# LOC100806017 – Importin N-terminal domain-containing protein in Glycine max

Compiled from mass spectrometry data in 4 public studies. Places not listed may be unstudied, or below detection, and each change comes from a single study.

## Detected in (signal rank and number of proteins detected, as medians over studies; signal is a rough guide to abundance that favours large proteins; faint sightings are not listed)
• root: rank 540 of 5500 (1 study)
• alternative protein food: rank 1400 of 4300 (1 study)
• tofu: rank 800 of 1300 (1 study)
• leaf: rank 5000 of 7200 (1 study)